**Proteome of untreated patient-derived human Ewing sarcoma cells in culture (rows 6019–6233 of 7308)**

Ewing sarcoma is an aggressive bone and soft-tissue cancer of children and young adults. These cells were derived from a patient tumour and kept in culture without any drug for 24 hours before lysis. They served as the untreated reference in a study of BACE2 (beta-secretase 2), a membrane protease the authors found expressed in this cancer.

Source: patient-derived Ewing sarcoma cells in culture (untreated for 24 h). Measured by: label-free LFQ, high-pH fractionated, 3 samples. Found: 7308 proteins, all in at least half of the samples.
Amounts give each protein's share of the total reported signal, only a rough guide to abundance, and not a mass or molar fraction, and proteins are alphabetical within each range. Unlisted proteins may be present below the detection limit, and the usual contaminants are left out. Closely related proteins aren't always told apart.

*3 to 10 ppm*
ABCD1 (ATP-binding cassette sub-family D member 1)
AK5 (Adenylate kinase isoenzyme 5)
AKAP5 (A-kinase anchor protein 5)
ALG6 (Dolichyl pyrophosphate Man9GlcNAc2 alpha-1,3-glucosyltransferase)
AMZ2 (Archaemetzincin-2)
ANKRD40 (Ankyrin repeat domain-containing protein 40)
AP4B1 (AP-4 complex subunit beta-1)
ARHGAP11A (Rho GTPase-activating protein 11A)
ARL10 (ADP-ribosylation factor-like protein 10)
BACE1 (Beta-secretase 1)
BAP1 (Ubiquitin carboxyl-terminal hydrolase BAP1)
C8orf88 (Uncharacterized protein C8orf88)
CACUL1 (CDK2-associated and cullin domain-containing protein 1)
CAND2 (Cullin-associated NEDD8-dissociated protein 2)
CCDC51 (Mitochondrial potassium channel)
CCDC82 (Coiled-coil domain-containing protein 82)
CDC123 (Translation initiation factor eIF2 assembly protein)
CELSR2 (Cadherin EGF LAG seven-pass G-type receptor 2)
CEP43 (Centrosomal protein 43)
CHPT1 (Cholinephosphotransferase 1)
CHURC1-FNTB (Protein farnesyltransferase subunit beta)
COL4A2 (Collagen alpha-2(IV) chain)
COMMD10 (COMM domain-containing protein 10)
DCAF6 (DDB1- and CUL4-associated factor 6)
DCUN1D3 (DCN1-like protein 3)
DOCK1 (Dedicator of cytokinesis protein 1)
ELF1 (ETS-related transcription factor Elf-1)
ERVK3-1 (Endogenous retrovirus group K3 member 1)
ESCO2 (N-acetyltransferase ESCO2)
FAM210A (Protein FAM210A)
FBXL12 (F-box/LRR-repeat protein 12)
FBXO42 (F-box only protein 42)
FBXW9 (F-box/WD repeat-containing protein 9)
FRS2 (Fibroblast growth factor receptor substrate 2)
GATC (Glutamyl-tRNA(Gln) amidotransferase subunit C, mitochondrial)
GIGYF1 (GRB10-interacting GYF protein 1)
GORAB (RAB6-interacting golgin)
GRPEL2 (GrpE protein homolog 2, mitochondrial)
GSTCD (Glutathione S-transferase C-terminal domain-containing protein)
GSTM4/GSTM1 (Glutathione S-transferase Mu 4)
ING2 (Inhibitor of growth protein 2)
ISCA1 (Iron-sulfur cluster assembly 1 homolog, mitochondrial)
KANSL1 (KAT8 regulatory NSL complex subunit 1)
KIF1C (Kinesin-like protein KIF1C)
LIN9 (Protein lin-9 homolog)
MAGI3 (Membrane-associated guanylate kinase, WW and PDZ domain-containing protein 3)
MAML1 (Mastermind-like protein 1)
MCOLN1 (Mucolipin-1)
MEAF6 (Chromatin modification-related protein MEAF6)
MED21 (Mediator of RNA polymerase II transcription subunit 21)
MED4 (Mediator of RNA polymerase II transcription subunit 4)
MFHAS1 (Malignant fibrous histiocytoma-amplified sequence 1)
MRPL52 (Large ribosomal subunit protein mL52)
MTCL3 (Microtubule cross-linking factor 3)
MTNAP1 (Mitochondrial nucleoid-associated protein 1)
NELL2 (Protein kinase C-binding protein NELL2)
NKAP/NKAPL (NF-kappa-B-activating protein)
OMA1 (Metalloendopeptidase OMA1, mitochondrial)
PAX7 (Paired box protein Pax-7)
PAXX (Protein PAXX)
PDRG1 (p53 and DNA damage-regulated protein 1)
PECR (Peroxisomal trans-2-enoyl-CoA reductase)
PLA2G15 (Lysosomal phospholipase A and acyltransferase)
POC1A (POC1 centriolar protein homolog A)
PPP1R13L (RelA-associated inhibitor)
PPP1R37 (Protein phosphatase 1 regulatory subunit 37)
PRR11 (Proline-rich protein 11)
PRTFDC1 (Phosphoribosyltransferase domain-containing protein 1)
RASSF3 (Ras association domain-containing protein 3)
RETREG2 (Reticulophagy regulator 2)
RFX3 (Transcription factor RFX3)
RGS10 (Regulator of G-protein signaling 10)
RIOX1 (Ribosomal oxygenase 1)
RNF167 (E3 ubiquitin-protein ligase RNF167)
RNF220 (E3 ubiquitin-protein ligase RNF220)
RSRC1 (Serine/Arginine-related protein 53)
SELENOS (Selenoprotein S)
SLC50A1 (Sugar transporter SWEET1)
SLX9 (Ribosome biogenesis protein SLX9 homolog)
SMAD6 (Mothers against decapentaplegic homolog 6)
SPOP (Speckle-type POZ protein)
SYF2 (Pre-mRNA-splicing factor SYF2)
SYNJ2 (Synaptojanin-2)
TBKBP1 (TANK-binding kinase 1-binding protein 1)
TDP1 (Tyrosyl-DNA phosphodiesterase 1)
TEPSIN (AP-4 complex accessory subunit Tepsin)
TMEM65 (Transmembrane protein 65)
TMEM98 (Transmembrane protein 98)
TMT1B (Thiol S-methyltransferase TMT1B)
TSEN54 (tRNA-splicing endonuclease subunit Sen54)
TSPAN31 (Tetraspanin-31)
TSPAN9 (Tetraspanin-9)
TTC7B (Tetratricopeptide repeat protein 7B)
TTPAL (Alpha-tocopherol transfer protein-like)
UPRT (Uracil phosphoribosyltransferase homolog)
VKORC1 (Vitamin K epoxide reductase complex subunit 1)
WDR24 (GATOR2 complex protein WDR24)
WDR35 (WD repeat-containing protein 35)
ZBED1 (E3 SUMO-protein ligase ZBED1)
ZNF281 (Zinc finger protein 281)
ZNF592 (Zinc finger protein 592)

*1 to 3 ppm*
ABCA3 (Phospholipid-transporting ATPase ABCA3)
ACBD5 (Acyl-CoA-binding domain-containing protein 5)
ADAM22 (Disintegrin and metalloproteinase domain-containing protein 22)
AP1G2 (AP-1 complex subunit gamma-like 2)
APBB1 (Amyloid beta precursor protein binding family B member 1)
ASDURF (ASNSD1 upstream open reading frame protein)
ATAD5 (ATPase family AAA domain-containing protein 5)
ATG12 (Ubiquitin-like protein ATG12)
ATP2B3 (Plasma membrane calcium-transporting ATPase 3)
BLOC1S2 (Biogenesis of lysosome-related organelles complex 1 subunit 2)
BLTP1 (Bridge-like lipid transfer protein family member 1)
BNIP3L (BCL2/adenovirus E1B 19 kDa protein-interacting protein 3-like)
C1orf198 (Uncharacterized protein C1orf198)
CASP8AP2 (CASP8-associated protein 2)
CDC26 (Anaphase-promoting complex subunit CDC26)
CDCA7L (Cell division cycle-associated 7-like protein)
CDYL2 (Chromodomain Y-like protein 2)
CKAP2L (Cytoskeleton-associated protein 2-like)
CNRIP1 (CB1 cannabinoid receptor-interacting protein 1)
COTL1 (Coactosin-like protein)
COX14 (Cytochrome c oxidase assembly protein COX14)
CPTP (Ceramide-1-phosphate transfer protein)
CYBRD1 (Plasma membrane ascorbate-dependent reductase CYBRD1)
CYFIP2 (Cytoplasmic FMR1-interacting protein 2)
DEF8 (Differentially expressed in FDCP 8 homolog)
DENND11 (DENN domain-containing protein 11)
DESI2 (Deubiquitinase DESI2)
DNTTIP1 (Deoxynucleotidyltransferase terminal-interacting protein 1)
DXO (Decapping and exoribonuclease protein)
ELL (RNA polymerase II elongation factor ELL)
ENDOD1 (Endonuclease domain-containing 1 protein)
ESAM (Endothelial cell-selective adhesion molecule)
F13A1 (Coagulation factor XIII A chain)
FAM174A (Membrane protein FAM174A)
FBXO11 (F-box only protein 11)
GAS2L3 (GAS2-like protein 3)
GDF6 (Growth/differentiation factor 6)
GEMIN7 (Gem-associated protein 7)
GFOD2 (Glucose-fructose oxidoreductase domain-containing protein 2)
GM2A (Ganglioside GM2 activator)
GPATCH1 (G patch domain-containing protein 1)
GPN3 (GPN-loop GTPase 3)
GPR137B (Integral membrane protein GPR137B)
HECA (Headcase protein homolog)
IBA57 (Iron-sulfur cluster assembly factor IBA57, mitochondrial)
ICE2 (Little elongation complex subunit 2)
INPP5F (Phosphatidylinositide phosphatase SAC2)
INTS15 (Integrator complex subunit 15)
ITGB5 (Integrin beta-5)
JAKMIP3 (Janus kinase and microtubule-interacting protein 3)
KXD1 (KxDL motif-containing protein 1)
LATS1 (Serine/threonine-protein kinase LATS1)
LRRC4B (Leucine-rich repeat-containing protein 4B)
LZTR1 (Leucine-zipper-like transcriptional regulator 1)
MAP2K5 (Dual specificity mitogen-activated protein kinase kinase 5)
MAP4K3 (Mitogen-activated protein kinase kinase kinase kinase 3)
MAPK12 (Mitogen-activated protein kinase 12)
MAPK9 (Mitogen-activated protein kinase 9)
MAPKAP1 (Target of rapamycin complex 2 subunit MAPKAP1)
MBD4 (Methyl-CpG-binding domain protein 4)
METTL15 (12S rRNA N(4)-cytidine methyltransferase METTL15)
MKKS (Alternative protein MKKS)
MRPS12 (Small ribosomal subunit protein uS12m)
MRTFA (Myocardin-related transcription factor A)
MTMR1 (Phosphatidylinositol-3-phosphate phosphatase MTMR1)
MVB12A (Multivesicular body subunit 12A)
NAGPA (N-acetylglucosamine-1-phosphodiester alpha-N-acetylglucosaminidase)
NAPRT (Nicotinate phosphoribosyltransferase)
NAXD (ATP-dependent (S)-NAD(P)H-hydrate dehydratase)
NEURL4 (Neuralized-like protein 4)
NFX1 (Transcriptional repressor NF-X1)
OTUD3 (OTU domain-containing protein 3)
PCLO (Protein piccolo)
PEX16 (Peroxisomal membrane protein PEX16)
PGS1 (CDP-diacylglycerol--glycerol-3-phosphate 3-phosphatidyltransferase, mitochondrial)
PHKB (Phosphorylase b kinase regulatory subunit beta)
POC5 (Centrosomal protein POC5)
PPP3CC (Serine/threonine-protein phosphatase 2B catalytic subunit gamma isoform)
PPP4R3B (Serine/threonine-protein phosphatase 4 regulatory subunit 3B)
PRMT6 (Protein arginine N-methyltransferase 6)
PRMT7 (Protein arginine N-methyltransferase 7)
PROKR1 (Prokineticin receptor 1)
PTDSS2 (Phosphatidylserine synthase 2)
PUS3 (tRNA pseudouridine(38/39) synthase)
RASA2 (Ras GTPase-activating protein 2)
RHBDF2 (Inactive rhomboid protein 2)
RNPC3 (RNA-binding region-containing protein 3)
SBF2 (Myotubularin-related protein 13)
SGF29 (SAGA-associated factor 29)
SLC25A33 (Solute carrier family 25 member 33)
SLC25A40 (Mitochondrial glutathione transporter SLC25A40)
SLC35F5 (Solute carrier family 35 member F5)
SNX25 (Sorting nexin-25)
SPAG9
SPG7 (Mitochondrial inner membrane m-AAA protease component paraplegin)
SRC (Proto-oncogene tyrosine-protein kinase Src)
TDRD7 (Tudor domain-containing protein 7)
TENT4B (Terminal nucleotidyltransferase 4B)
TMEM167B (Protein kish-B)
TMEM259 (Membralin)
TOR2A (Torsin-2A)
TPPP3 (Tubulin polymerization-promoting protein family member 3)
TSEN15 (tRNA-splicing endonuclease subunit Sen15)
TUBGCP6 (Gamma-tubulin complex component 6)
TXNIP (Thioredoxin-interacting protein)
USF1 (Upstream stimulatory factor 1)
UXT (Protein UXT)
VWA8 (von Willebrand factor A domain-containing protein 8)
WNT11 (Protein Wnt-11)
WRAP53 (Telomerase Cajal body protein 1)
WRAP73 (WD repeat-containing protein WRAP73)
ZBTB33 (Transcriptional regulator Kaiso)
ZKSCAN8 (Zinc finger protein with KRAB and SCAN domains 8)
ZNF609 (Zinc finger protein 609)